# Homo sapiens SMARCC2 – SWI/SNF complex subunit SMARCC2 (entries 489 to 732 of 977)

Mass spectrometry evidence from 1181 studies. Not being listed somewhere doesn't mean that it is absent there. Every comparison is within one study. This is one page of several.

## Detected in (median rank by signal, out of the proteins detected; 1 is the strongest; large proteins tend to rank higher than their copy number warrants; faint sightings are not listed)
paraganglioma	rank 1400 of 3500 (1 study)
ovarian carcinoma	rank 1600 of 4400 (1 study)
choroid plexus organoids	rank 2000 of 6300 (1 study)
DU145 cells	rank 1900 of 6200 (2 studies, 1700 to 2200)
DLD-1 cells	rank 1700 of 4600 (7 studies, 1000 to 3100)
HK-2 cells	rank 1700 of 4600 (2 studies, 1500 to 1800)
IMR-32 cells	rank 1400 of 3200 (1 study)
vertebra	rank 1900 of 5700 (1 study)
bronchial epithelial cells	rank 1700 of 4600 (2 studies, 1600 to 1800)
HEK293T cells	rank 1900 of 5600 (36 studies, middle half 1300 to 2500)
OECM-1 cells	rank 2000 of 6700 (1 study)
N/TERT keratinocytes	rank 1700 of 4700 (1 study)
HUVEC	rank 2200 of 7500 (4 studies, 1700 to 3200)
dermal microvascular endothelial cells	rank 2000 of 6700 (2 studies, 680 to 3400)
small airway	rank 1300 of 2600 (1 study)
MelJuSo cells	rank 1800 of 5000 (2 studies, 1700 to 1900)
NUGC cells	rank 1200 of 2200 (1 study)
kidney organoids	rank 1600 of 3800 (2 studies, 840 to 2300)
pancreatic β-like cell spheroids	rank 1200 of 2400 (1 study)
H1975 cells	rank 1400 of 3000 (1 study)
transplanted colon organoids	rank 1800 of 4700 (1 study)
colon mucosa	rank 1600 of 3700 (4 studies, 980 to 2000)
monocyte-derived macrophages	rank 1800 of 5000 (8 studies, middle half 1400 to 2100)
synovial fibroblasts	rank 2000 of 6000 (1 study)
MO3.13 cells	rank 1100 of 1700 (1 study)
monocyte-derived dendritic cells	rank 1200 of 2100 (1 study)
epithelium overlying fibroblastic foci	rank 1300 of 2500 (1 study)
keratinocytes	rank 1700 of 4300 (3 studies, 1500 to 2900)
NCI-H292 cells	rank 2000 of 6000 (1 study)
pelvis	rank 1900 of 5400 (1 study)
cholangiocytes	rank 2300 of 7500 (1 study)
articular chondrocytes	rank 2200 of 7200 (1 study)
H1944 cells	rank 1400 of 2700 (1 study)
HEK293 Flp-In cells	rank 2400 of 8400 (1 study)
LPS141 cells	rank 2100 of 6600 (1 study)
AC16 cells	rank 2100 of 6500 (2 studies, 2000 to 2300)
HepG2 cells	rank 2000 of 6000 (20 studies, middle half 1400 to 2800)
HGEK-16 gingival keratinocytes	rank 1500 of 3100 (1 study)
MIA PaCa-2 cells	rank 2100 of 6100 (7 studies, 1200 to 3000)
HFF-1 cells	rank 1800 of 4700 (4 studies, 1300 to 2900)
mesangial cells	rank 2200 of 6800 (1 study)
PL45 cells	rank 1300 of 2500 (1 study)
LN-229 cells	rank 1400 of 2900 (1 study)
pelvis bone marrow	rank 2000 of 5500 (1 study)
BLM cells	rank 2400 of 7700 (1 study)
liver metastasis	rank 2200 of 7000 (1 study)
myoblasts	rank 1200 of 2000 (1 study)
glioblastoma tumor	rank 1500 of 3100 (1 study)
lymph node	rank 1200 of 2000 (1 study)
urinary bladder	rank 1800 of 4600 (1 study)
trophoblast stem cells	rank 1800 of 4400 (1 study)
breast cell lines	rank 1300 of 2300 (1 study)
Expi293F cells	rank 1600 of 3400 (1 study)
stem cell-derived cerebral organoids	rank 2000 of 5600 (1 study)
MEG-01 cells	rank 2300 of 7300 (2 studies, 1600 to 3100)
iPSC-derived macrophages	rank 2300 of 7200 (2 studies, 1900 to 2700)
skull	rank 1800 of 4200 (2 studies, 1400 to 2200)
iPSC-derived midbrain dopaminergic neurons	rank 2300 of 6800 (2 studies, 2200 to 2300)
SW1710 cells	rank 1400 of 2500 (1 study)
C1R cells	rank 1300 of 2200 (1 study)
CD4+ CAR-T cells	rank 2000 of 5100 (1 study)
iPSC-derived astrocytes	rank 2300 of 6800 (4 studies, 380 to 2800)
Burkitt lymphoma tumor	rank 1900 of 4900 (1 study)
brainstem organoids	rank 1500 of 3000 (1 study)
RMG-1 cells	rank 1400 of 2500 (1 study)
HGEK-16 gingival keratinocytes (Homo sapiens with Aggregatibacter actinomycetemcomitans)	rank 1600 of 3300 (1 study)
differentiated neurons	rank 1600 of 3200 (1 study)
coronary artery smooth muscle cells	rank 1800 of 4000 (1 study)
3D bone model	rank 1600 of 3300 (1 study)
internal thoracic artery endothelial cells	rank 1500 of 3000 (1 study)
colorectal tumor	rank 1800 of 4000 (5 studies, 1500 to 3900)
HGEK-16 gingival keratinocytes (Homo sapiens with Aggregatibacter aphrophilus)	rank 1600 of 3300 (1 study)
OKF6/TERT1 cells	rank 1800 of 4100 (1 study)
MCF10A cells	rank 2100 of 5600 (9 studies, middle half 1400 to 2200)
cerebellum	rank 1700 of 3700 (4 studies, 1300 to 1800)
pancreatic tumor epithelium	rank 1600 of 3200 (1 study)
hESC-derived organoids	rank 2400 of 7200 (1 study)
vertebra bone marrow	rank 2100 of 5400 (1 study)
intrahepatic cholangiocarcinoma cell lines	rank 1500 of 2700 (1 study)
skin	rank 1700 of 3600 (8 studies, middle half 1400 to 1900)
induced pluripotent stem cells	rank 2500 of 7700 (15 studies, middle half 1500 to 3200)
meningioma	rank 1300 of 2100 (1 study)
entorhinal cortex	rank 2000 of 4800 (1 study)
JHOC-5 cells	rank 2400 of 6900 (2 studies, 2000 to 2800)
iris	rank 1500 of 2800 (1 study)
OCI cells	rank 1600 of 2900 (1 study)
LS174T cells	rank 2000 of 4700 (2 studies, 2000 to 2100)
HGEK-16 gingival keratinocytes (Homo sapiens with Aggregatibacter aphrophilus with Aggregatibacter actinomycetemcomitans)	rank 1700 of 3300 (1 study)
KM12C cells	rank 2400 of 6800 (1 study)
aortic endothelial cells	rank 2300 of 6100 (2 studies, 1500 to 3100)
meibomian gland carcinoma cells	rank 1800 of 3800 (1 study)
bone marrow mesenchymal stromal cells	rank 2300 of 5800 (1 study)
CHLA-266 cells	rank 1600 of 2700 (1 study)
triple-negative breast cancer cells	rank 1400 of 2300 (1 study)
dermal fibroblasts	rank 2300 of 5800 (7 studies, 1200 to 4300)
KM12SM cells	rank 2400 of 6700 (1 study)
colon cancer cells	rank 2300 of 6100 (1 study)
skull bone marrow	rank 2000 of 4300 (1 study)
ReN-derived astrocytes	rank 1400 of 2300 (1 study)
head and neck squamous cell carcinoma tumor	rank 2900 of 9200 (1 study)
CA1 region of hippocampus	rank 2200 of 5300 (1 study)
H1688 cells	rank 1400 of 2200 (1 study)
MKN cells	rank 1400 of 2200 (1 study)
OVSAHO cells	rank 2100 of 5000 (1 study)
Caki-2 cells	rank 1700 of 3300 (1 study)
oral squamous cell carcinoma	rank 2100 of 4600 (1 study)
ascending colon	rank 1500 of 2300 (1 study)
esophageal epithelium	rank 1500 of 2500 (1 study)
meninges	rank 1700 of 3100 (1 study)
HT-1080 cells	rank 2100 of 4600 (4 studies, 1300 to 3500)
cardiac microtissue	rank 1800 of 3300 (1 study)
EGI-1 cells	rank 2400 of 5800 (1 study)
hippocampus	rank 2100 of 4700 (2 studies, 2100 to 2200)
ACHN cells	rank 1800 of 3400 (1 study)
A673 cells	rank 2400 of 5900 (2 studies, 1800 to 3000)
H4 neuroglioma cells	rank 1800 of 3500 (1 study)
skin organoid epidermis	rank 2600 of 7100 (1 study)
hepatocytes	rank 2300 of 5100 (3 studies, 2200 to 2600)
PC-3 and PC-3M cells	rank 1600 of 2600 (1 study)
imBMEP-A cells	rank 1900 of 3500 (1 study)
NCI-H2030 cells	rank 2400 of 5600 (2 studies, 2000 to 2800)
right atrium	rank 2300 of 5200 (2 studies, 2100 to 2500)
NCI-H1975 cells	rank 2400 of 5500 (2 studies, 1700 to 3100)
stratum corneum	rank 1900 of 3500 (1 study)
MFM223 and MDA-MB-231 cells	rank 2700 of 6900 (1 study)
right atrial appendage	rank 2000 of 3900 (1 study)
brain endothelial cells	rank 3000 of 8500 (1 study)
kidney	rank 2100 of 4200 (4 studies, 1200 to 3000)
thoracic aorta	rank 2700 of 6800 (1 study)
HepAD38 cells	rank 2200 of 4400 (1 study)
CuFi-5 cells	rank 2000 of 3700 (1 study)
NCI-H838 cells	rank 1800 of 3100 (1 study)
intestinal organoid monolayers (Homo sapiens with microbial community)	rank 2600 of 6300 (1 study)
SK-MEL-2 cells	rank 2700 of 6600 (1 study)
SK-N-BE(2)-C cells	rank 2300 of 4700 (1 study)
muscle-tendon tissue	rank 1800 of 3000 (1 study)
kidney endothelial cells	rank 3000 of 8500 (1 study)
adrenal gland	rank 2600 of 6300 (3 studies, 2500 to 3000)
bronchoalveolar lavage fluid	rank 1900 of 3300 (2 studies, 1200 to 2600)
SNU-387 cells	rank 2600 of 6300 (2 studies, 2100 to 3200)
epithelial cells	rank 1800 of 2900 (1 study)
Caki-1 cells	rank 1900 of 3400 (1 study)
lung endothelial cells	rank 3100 of 8500 (1 study)
perirhinal cortex	rank 2300 of 4900 (1 study)
SW48 cells	rank 1900 of 3400 (1 study)
bone marrow mesenchymal progenitor cells	rank 2000 of 3500 (1 study)
liver	rank 2400 of 4800 (16 studies, middle half 1900 to 2900)
WI-38 cells	rank 1700 of 2500 (1 study)
SUIT-2 cells	rank 1700 of 2500 (1 study)
endothelial colony forming cells	rank 3100 of 8300 (1 study)
HFF-1 cells (Homo sapiens with Monkeypox virus)	rank 1900 of 3000 (1 study)
SK-MEL-239 cells	rank 2400 of 4700 (1 study)
circulating osteoprogenitor cells	rank 1800 of 2900 (1 study)
colon goblet cells	rank 2800 of 6800 (1 study)
skeletal muscle	rank 2500 of 5100 (1 study)
92-1 cells	rank 1900 of 2900 (1 study)
Hs 766T cells	rank 1800 of 2700 (1 study)
HD-MB03 cells	rank 2300 of 4300 (2 studies, 2100 to 2500)
pluripotent stem cells	rank 2600 of 5600 (1 study)
trophectoderm stem cells	rank 1900 of 3000 (1 study)
143B cells	rank 2400 of 4500 (1 study)
heart left ventricle	rank 2900 of 6800 (2 studies, 2300 to 3600)
lung microvascular endothelial cells	rank 2400 of 4600 (1 study)
iPSC-derived midbrain progenitor cells	rank 2900 of 6700 (1 study)
olfactory bulb	rank 1900 of 2700 (1 study)
CaOV3 cells	rank 2600 of 5000 (1 study)
LUHMES cells	rank 2500 of 4700 (2 studies, 1400 to 3500)
dorsolateral prefrontal cortex	rank 1900 of 2800 (1 study)
femoral artery	rank 2200 of 3600 (1 study)
kidney tubules	rank 2600 of 5000 (1 study)
hepatocyte-like cells	rank 2100 of 3300 (1 study)
liver endothelial cells	rank 3400 of 8400 (1 study)
KURAMOCHI cells	rank 2600 of 5100 (1 study)
cytotrophoblast progenitor cells	rank 2000 of 2900 (1 study)
brown adipocytes	rank 2000 of 3100 (1 study)
bile duct	rank 2500 of 4600 (1 study)
C3A cells	rank 2200 of 3400 (1 study)
cardiac endothelial cells	rank 3400 of 8400 (1 study)
high-grade glioma	rank 2200 of 3500 (2 studies, 1500 to 2800)
cultured adipocytes	rank 2900 of 6000 (1 study)
microglia	rank 3200 of 7200 (1 study)
left atrium	rank 2700 of 5300 (1 study)
ECRF24 cells	rank 2200 of 3300 (1 study)
jejunal enterocytes	rank 3000 of 6200 (1 study)
SUP-T1 cells	rank 2100 of 3100 (1 study)
A431/CCKBR cells	rank 2300 of 3500 (1 study)
blood outgrowth endothelial cells	rank 3600 of 8300 (1 study)
MDA-MB-415 cells	rank 2500 of 4000 (1 study)
neuroepithelial stem cells	rank 2200 of 3200 (1 study)
induced hepatocytes	rank 3000 of 5900 (1 study)
cerebral cortex	rank 2900 of 5500 (4 studies, 2100 to 3100)
olfactory mucosa	rank 2300 of 3300 (1 study)
hepatic progenitor cells	rank 2300 of 3400 (1 study)
Tig120 fibroblasts	rank 2400 of 3500 (1 study)
low-grade serous ovarian cancer cells	rank 2400 of 3400 (1 study)
jejunal mucosa	rank 3300 of 6400 (1 study)
H9 embryonic stem cells	rank 2800 of 4600 (1 study)
Huh7 xenograft tumor (Homo sapiens with Mus musculus)	rank 2800 of 4400 (1 study)
monocyte-derived mature dendritic cells (Homo sapiens with Human alphaherpesvirus 2)	rank 2600 of 3800 (1 study)
A2780 cells	rank 3300 of 6100 (4 studies, 1500 to 3700)
limbal epithelial stem cells	rank 2700 of 4100 (1 study)
NT2-D1 cells	rank 3000 of 4800 (1 study)
trophectoderm-like cells	rank 4000 of 8600 (1 study)
mature monocyte-derived dendritic cells (Homo sapiens with human herpesvirus 2)	rank 2700 of 3800 (1 study)
IGROV1 cells	rank 3100 of 5200 (1 study)
HBEC3-KT cells	rank 3000 of 4600 (1 study)
myotubes	rank 3000 of 4800 (1 study)
lung adenocarcinoma cells	rank 3700 of 7100 (2 studies, 2400 to 5100)
NIH:OVCAR-3 cells	rank 3100 of 4900 (1 study)
ES-2 cells	rank 3100 of 4800 (1 study)
myocardium	rank 3500 of 6000 (1 study)
jejunal enteroids	rank 3700 of 6700 (1 study)
HEK293T cells (Homo sapiens with Severe acute respiratory syndrome coronavirus 2)	rank 3300 of 5200 (1 study)
left ventricle	rank 3600 of 6200 (3 studies, 2700 to 4700)
placenta barrier model	rank 4000 of 7000 (1 study)
substantia nigra	rank 3600 of 5200 (1 study)
IMR-90 cells	rank 4600 of 7500 (1 study)

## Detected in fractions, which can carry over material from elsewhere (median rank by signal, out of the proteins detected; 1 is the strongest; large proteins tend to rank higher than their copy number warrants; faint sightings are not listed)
fibroblasts, nucleus (Homo sapiens with Murine respirovirus)	rank 200 of 6600 (1 study)
fibroblasts, nucleus	rank 200 of 6600 (1 study)
HL-60 cells, nucleus	rank 150 of 1900 (1 study)
REH cells, nucleus	rank 150 of 1400 (1 study)
RPE1 cells, chromatin	rank 330 of 4600 (1 study)
KBM-7 cells, chromatin	rank 310 of 3200 (1 study)
BEAS-2B cells, nucleus	rank 380 of 3600 (1 study)
U2OS cells, microtubule-enriched residue	rank 350 of 2800 (1 study)
glioblastoma cells, mitochondria-associated membranes	rank 600 of 7500 (1 study)
pancreatic cancer cell lines, nucleus	rank 370 of 2800 (1 study)
retina, lysis buffer extract	rank 470 of 4400 (1 study)
Huh7 cells, nucleus	rank 500 of 4200 (1 study)
HBEC34-KT cells, culture medium	rank 550 of 5000 (1 study)
HEK293T cells, microsomes	rank 640 of 6400 (1 study)
HEK293F cells, nucleus	rank 580 of 5100 (1 study)
U2OS cells, nucleus	rank 400 of 2300 (2 studies, 310 to 480)
retina, RIPA buffer extract	rank 580 of 4600 (1 study)
breast cancer bone metastatic cells, Dact1 condensates	rank 290 of 1100 (1 study)
fetal cortex cerebroids, soluble ECM fraction	rank 480 of 2800 (1 study)
kidney organoids, extracellular matrix	rank 540 of 3500 (1 study)
HEK293 cells, polysome fractions 11-20	rank 440 of 2300 (1 study)
keratinocytes, integrin adhesion complexes	rank 370 of 1500 (1 study)
SK-BR-3 cells, membranes	rank 490 of 2500 (1 study)
A549 cells, nucleus	rank 390 of 1500 (1 study)
HCC4018 cells, culture medium	rank 380 of 1500 (1 study)
NCI-H2081 cells, culture medium	rank 380 of 1400 (1 study)
coronary artery endothelial cells, nucleus	rank 350 of 1200 (1 study)